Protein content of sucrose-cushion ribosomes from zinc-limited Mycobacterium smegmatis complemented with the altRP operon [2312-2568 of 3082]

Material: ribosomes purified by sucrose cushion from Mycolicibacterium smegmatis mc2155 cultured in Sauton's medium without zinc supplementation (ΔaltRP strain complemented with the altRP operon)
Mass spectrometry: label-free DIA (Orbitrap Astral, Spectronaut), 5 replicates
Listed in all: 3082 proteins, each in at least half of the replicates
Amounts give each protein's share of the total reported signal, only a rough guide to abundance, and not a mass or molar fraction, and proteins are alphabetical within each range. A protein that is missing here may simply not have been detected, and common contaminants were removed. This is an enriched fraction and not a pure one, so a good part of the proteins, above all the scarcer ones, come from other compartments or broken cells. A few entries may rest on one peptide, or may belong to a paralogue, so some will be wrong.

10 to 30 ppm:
ackA (Acetate kinase); aroA (3-phosphoshikimate 1-carboxyvinyltransferase); aroQ (3-dehydroquinate dehydratase); bphI-2 (4-hydroxy-2-oxovalerate aldolase 2); carD (RNA polymerase-binding transcription factor CarD); derI2 (D-erythrulose-4-phosphate isomerase 2); derK (D-erythrulose kinase); dinB (DNA polymerase IV); fadD28 (Acyl-CoA synthase); glgM (Alpha-maltose-1-phosphate synthase); ino1 (Inositol-3-phosphate synthase); kdc (Alpha-keto-acid decarboxylase); kdpB (Potassium-transporting ATPase ATP-binding subunit); kshB (3-ketosteroid-9-alpha-monooxygenase, ferredoxin reductase component); leuA (2-isopropylmalate synthase); lys1 (Saccharopine dehydrogenase); mak (Maltokinase); menB (1,4-dihydroxy-2-naphthoyl-CoA synthase); menC (o-succinylbenzoate synthase); metE (5-methyltetrahydropteroyltriglutamate--homocysteine methyltransferase); MSMEG_0035 (FHA domain protein); MSMEG_0052 (Transcriptional regulator); MSMEG_0091 (Transcriptional regulator); MSMEG_0120 (Probable transcriptional regulatory protein); MSMEG_0127 (Oxidoreductase, zinc-binding dehydrogenase family protein); MSMEG_0135 (Virulence factor Mce family protein).
MSMEG_0136 (Virulence factor Mce family protein, putative); MSMEG_0187 (Acetyltransferase); MSMEG_0215 (YhhW family protein); MSMEG_0247 (Secreted peptidase); MSMEG_0262 (Formyl-CoA transferase); MSMEG_0269 (3-oxoacyl-[acyl-carrier-protein] reductase MabA); MSMEG_0274 (Uncharacterized protein); MSMEG_0284 (Ribosyldihydronicotinamide dehydrogenase (Quinone)); MSMEG_0338 (Acyl-CoA dehydrogenase fadE12); MSMEG_0366 (Uncharacterized protein); MSMEG_0367 (O-demethylpuromycin-O-methyltransferase); MSMEG_0442 (Tetracyclin repressor, C-all-alpha domain protein); MSMEG_0452 (Inner membrane permease YgbN); MSMEG_0465 (Transcriptional regulator, TetR family protein); MSMEG_0596 (Bacterial regulatory protein, GntR family protein); MSMEG_0637 (Iron-sulfur binding oxidoreductase); MSMEG_0679 (FHA domain-containing protein); MSMEG_0684 (Aldehyde oxidase and xanthine dehydrogenase, molybdopterin binding); MSMEG_0749 (Carbon monoxide dehydrogenase subunit G (CoxG) family protein); MSMEG_0760 (Acyl-coenzyme A thioesterase THEM4); MSMEG_0782 (Aminotransferase class-III); MSMEG_0798 (Uncharacterized protein); MSMEG_0824 (KANL3/Tex30 alpha/beta hydrolase-like domain-containing protein); MSMEG_0857 (Uncharacterized protein); MSMEG_0882 (Uncharacterized protein); MSMEG_0900 (Eptc-inducible aldehyde dehydrogenase).
MSMEG_0938 (DUF3109 family protein); MSMEG_1008 (2-isopropylmalate synthase LeuA allosteric (dimerisation) domain-containing protein); MSMEG_1156 (Dihydrodipicolinate synthetase); MSMEG_1185 (Transcriptional regulator, AsnC family protein); MSMEG_1204 (3-oxoacyl-[acyl-carrier-protein] synthase 2); MSMEG_1211 (Fatty acid desaturase); MSMEG_1218 (ABC-type transport system ATP-binding protein II); MSMEG_1245 (Phosphoadenosine phosphosulfate reductase); MSMEG_1288 (UvrD-like helicase C-terminal domain-containing protein); MSMEG_1291 (Oxidoreductase); MSMEG_1360 (Endonuclease/exonuclease/phosphatase); MSMEG_1379 (FAD dependent oxidoreductase domain-containing protein); MSMEG_1396 (LprB protein); MSMEG_1504 (Probable antibiotic-transport integral membrane leucine and alanine and valine rich protein abc transporter); MSMEG_1565 (Transcriptional regulator, TetR family protein); MSMEG_1598 (ATP-dependent transcriptional regulator); MSMEG_1600 (Anti-sigma-D factor RsdA sigma factor binding region domain-containing protein); MSMEG_1665 (Aldehyde dehydrogenase (NAD) family protein); MSMEG_1740 (Dehydrogenase/reductase SDR family protein member 4); MSMEG_1760 (Short-chain dehydrogenase/reductase SDR); MSMEG_1824 (Transcriptional regulator, LytR family protein); MSMEG_1832 (Exonuclease); MSMEG_1861 (Uncharacterized protein); MSMEG_1883 (Glycine betaine transporter OpuD); MSMEG_1884 (Uncharacterized protein); MSMEG_1889 (Ribosome small subunit-dependent GTPase RsgA).
MSMEG_1894 (Short chain dehydrogenase); MSMEG_1946 (NAD(+) diphosphatase); MSMEG_1963 (Transcriptional regulatory protein); MSMEG_1991 (Isovaleryl-CoA dehydrogenase); MSMEG_2009 (Regulatory protein GntR, HTH:GntR); MSMEG_2025 (IclR family protein transcriptional regulator); MSMEG_2032 (Pyridoxal phosphate homeostasis protein); MSMEG_2045 (Monoxygenase); MSMEG_2070 (Acyl-CoA dehydrogenase family protein); MSMEG_2122 (Dihydroxyacetone kinase, L subunit); MSMEG_2157 (TIGR04222 domain-containing membrane protein); MSMEG_2163 (Aldehyde dehydrogenase); MSMEG_2197 (FAD-dependent oxidoreductase 2 FAD binding domain-containing protein); MSMEG_2211 (DNA-binding protein); MSMEG_2227 (Carnitinyl-CoA dehydratase); MSMEG_2347 (Phytoene dehydrogenase); MSMEG_2350 (Probable S-adenosylmethionine-dependent methyltransferase MSMEG_2350/MSMEI_2290); MSMEG_2386 (Transcriptional regulator, IclR family protein); MSMEG_2406 (Transcriptional regulator, TetR family protein, putative); MSMEG_2453 (Transcriptional regulator, GntR family protein); MSMEG_2498 (DUF3830 domain-containing protein); MSMEG_2500 (Uncharacterized protein); MSMEG_2509 (Mg-chelatase subunits D/I family protein, ComM subfamily protein); MSMEG_2556 (Beta-glucosidase); MSMEG_2595 (Gamma-glutamylisopropylamide synthetase); MSMEG_2597 (Aldehyde dehydrogenase).
MSMEG_2686 (Transmembrane protein); MSMEG_2744 (Thymidylate synthase); MSMEG_2756 (DUF7455 domain-containing protein); MSMEG_2805 (ISMsm5, transposase); MSMEG_2847 (Bacterial extracellular solute-binding protein, family protein 5); MSMEG_2906 (Luciferase-like domain-containing protein); MSMEG_2915 (histidine kinase); MSMEG_2971 (Regulatory protein); MSMEG_3002 (Carboxylic ester hydrolase); MSMEG_3020 (DUF3097 domain-containing protein); MSMEG_3115 (Regulatory protein, DeoR); MSMEG_3153 (Uncharacterized protein); MSMEG_3160 (LAO/AO transport system ATPase); MSMEG_3187 (Acyltransferase domain protein); MSMEG_3196 (Transmembrane protein); MSMEG_3238 (Sulfurtransferase); MSMEG_3304 (Succinate semialdehyde dehydrogenase); MSMEG_3347 (Nitrilase/cyanide hydratase and apolipoprotein N-acyltransferase); MSMEG_3360 (Transcriptional regulator, putative); MSMEG_3480 (Streptomycin 6-kinase (Streptidine kinase) (Streptomycin6-phosphotransferase) (APH(6))); MSMEG_3483 (Mosc domain protein); MSMEG_3576 (Alpha-amylase 3); MSMEG_3671 (Integral membrane protein); MSMEG_3694 (Feruloyl-CoA synthetase); MSMEG_3708 (Catalase-related peroxidase); MSMEG_3765 (Transcriptional regulator).
MSMEG_3782 (Endoribonuclease L-PSP, putative); MSMEG_3784 (Transcriptional regulator, IclR family protein); MSMEG_3848 (Carboxylic ester hydrolase); MSMEG_3909 (Deazaflavin-dependent nitroreductase family protein); MSMEG_3917 (Uncharacterized protein); MSMEG_3962 (Lactate 2-monooxygenase); MSMEG_4000 (Hypothetical ABC transporter ATP-binding protein YphE); MSMEG_4018 (Nucleotidyltransferase domain protein); MSMEG_4029 (Zinc finger CGNR domain-containing protein); MSMEG_4038 (Vanillin dehydrogenase); MSMEG_4053 (Transcriptional regulatory protein); MSMEG_4057 (Transcriptional regulator, GntR family protein); MSMEG_4070 (Transcriptional regulator, TetR family protein, putative); MSMEG_4191 (Phosphatidylinositol kinase); MSMEG_4215 (Phosphoribosyltransferase); MSMEG_4245 (3'-5' exoribonuclease); MSMEG_4320 (Alkyl hydroperoxide reductase/ Thiol specific antioxidant/ Mal allergen); MSMEG_4449 (Transcriptional regulator); MSMEG_4457 (Regulatory protein, AsnC/Lrp); MSMEG_4469 (Cobalt transport protein); MSMEG_4476 (Uncharacterized protein); MSMEG_4507 (Transcription regulator of the Arc/MetJ class); MSMEG_4517 (TetR-type transcriptional regulator of sulfur metabolism); MSMEG_4539 (Alkanesulfonate monooxygenase); MSMEG_4553 (GAF domain, putative); MSMEG_4561 (ABC Fe3+-siderophores transporter, periplasmic binding protein).
MSMEG_4570 (Circularly permuted ATPgrasp domain-containing protein); MSMEG_4579 (Phosphoglycerate mutase family protein); MSMEG_4582 (VWA containing CoxE-like protein); MSMEG_4587 (Aliphatic sulfonates transport ATP-binding protein SsuB); MSMEG_4618 (Isochorismatase family protein); MSMEG_4652 (D-oliose 4-ketoreductase); MSMEG_4683 (DNA-(apurinic or apyrimidinic site) lyase); MSMEG_4710 (Dihydrolipoamide acetyltransferase component of pyruvate dehydrogenase complex); MSMEG_4718 (Transcriptional regulator, TetR family protein); MSMEG_4771 (VirB8 protein); MSMEG_4888 (Periplasmic binding proteins and sugar binding domain of the LacI family protein, putative); MSMEG_4907 (Mov34/MPN/PAD-1 family protein); MSMEG_4925 (DNA-3-methyladenine glycosylase II); MSMEG_4971 (Propionate 3-nitronate monooxygenase); MSMEG_4977 (3'(2'),5-bisphosphonucleoside 3'(2')-phosphohydrolase); MSMEG_5006 (Phosphohistidine phosphatase); MSMEG_5120 (Transcriptional regulator); MSMEG_5122 (Ferredoxin); MSMEG_5156 (Base excision DNA repair protein, HhH-GPD family protein); MSMEG_5161 (Transmembrane transport protein); MSMEG_5185 (Enoyl-CoA hydratase PaaB); MSMEG_5208 (Mce protein); MSMEG_5233 (RmlD substrate binding domain superfamily protein); MSMEG_5271 (Esterase); MSMEG_5276 (3-hydroxyisobutyryl-CoA hydrolase); MSMEG_5301 (Transcriptional regulator).
MSMEG_5416 (LpqU protein); MSMEG_5449 (AbiEi antitoxin C-terminal domain-containing protein); MSMEG_5477 (2-hydroxy-3-oxopropionate reductase); MSMEG_5495 (Enoyl-CoA hydratase); MSMEG_5522 (Transcriptional Regulator, TetR family protein); MSMEG_5574 (Substrate binding protein); MSMEG_5583 (HNH endonuclease); MSMEG_5584 (Short chain dehydrogenase); MSMEG_5591 (Replication protein); MSMEG_5605 (Cytochrome bd ubiquinol oxidase, subunit I); MSMEG_5617 (Immunogenic protein MPT63); MSMEG_5638 (Metallo-beta-lactamase family protein); MSMEG_5661 (ABC transporter ATP-binding protein); MSMEG_5670 (Efflux membrane protein); MSMEG_5691 (DUF3027 domain-containing protein); MSMEG_5695 (Glutathione S-transferase); MSMEG_5718 (Transcriptional regulator, TetR family protein); MSMEG_5721 (Acetyl-CoA acetyltransferase); MSMEG_5741 (DUF218 domain-containing protein); MSMEG_5778 (Alcohol dehydrogenase, zinc-binding); MSMEG_5784 (Transcriptional regulatory protein); MSMEG_5795 (4-amino-4-deoxychorismate lyase); MSMEG_5809 (Lipoprotein YaeC, putative); MSMEG_5826 (Pyruvate decarboxylase); MSMEG_5895 (Virulence factor mce family protein); MSMEG_5900 (Virulence factor Mce family protein).
MSMEG_5933 (ArsR family transcriptional regulator); MSMEG_5964 (Glycosyl transferase, group 1, putative); MSMEG_5998 (Deazaflavin-dependent nitroreductase family protein); MSMEG_6029 (Serine aminopeptidase S33 domain-containing protein); MSMEG_6081 (Uncharacterized protein); MSMEG_6106 (Epoxide hydrolase); MSMEG_6126 (D-isomer specific 2-hydroxyacid dehydrogenase); MSMEG_6139 (HTH-type transcriptional regulator); MSMEG_6214 (GatB/Yqey domain protein); MSMEG_6222 (Integral membrane protein); MSMEG_6275 (DNA polymerase III subunit epsilon); MSMEG_6293 (Transcriptional regulatory protein); MSMEG_6322 (Diacylglycerol O-acyltransferase); MSMEG_6329 (Glycolipid-binding family protein); MSMEG_6368 (DNA-binding protein); MSMEG_6399 (Antigen 85-C); MSMEG_6410 (Putative Rieske 2Fe-2S iron-sulfur protein MSMEG_6410/MSMEI_6242); MSMEG_6412 (Uncharacterized protein); MSMEG_6451 (Transcriptional regulator, ArsR family protein); MSMEG_6473 (Tetracenomycin polyketide synthesis O-methyltransferase TcmP); MSMEG_6480 (Transcriptional regulatory protein); MSMEG_6512 (Acyl-CoA dehydrogenase domain protein); MSMEG_6585 (Acyl-CoA dehydrogenase); MSMEG_6592 (Short-chain dehydrogenase/reductase SDR); MSMEG_6608 (Uncharacterized protein); MSMEG_6617 (Nudix hydrolase).
MSMEG_6710 (Hydrolase, alpha/beta fold family protein); MSMEG_6772 (Homoserine O-acetyltransferase); MSMEG_6776 (Transcriptional regulator, LysR family protein); MSMEG_6779 (Mycothiol-dependent maleylpyruvate isomerase metal-binding domain-containing protein); MSMEG_6800 (Phosphoribulokinase/uridine kinase); MSMEG_6825 (Caax amino protease family protein, putative); MSMEG_6849 (LysR-family protein transcriptional regulator); MSMEG_6857 (Transcription regulator); MSMEG_6863 (Class II aldolase/adducin domain protein); msrB (peptide-methionine (R)-S-oxide reductase); nagA (N-acetylglucosamine-6-phosphate deacetylase); panB (3-methyl-2-oxobutanoate hydroxymethyltransferase); phoH2 (Protein PhoH2); pstC (Phosphate transport system permease protein); regX3 (Sensory transduction protein RegX3); ribF (Riboflavin biosynthesis protein); rnhB (Ribonuclease HII); sdaA (L-serine dehydratase); thrB (Homoserine kinase); thrC (Threonine synthase); tilS (tRNA(Ile)-lysidine synthase); ureG (Urease accessory protein UreG); xfp (Probable phosphoketolase).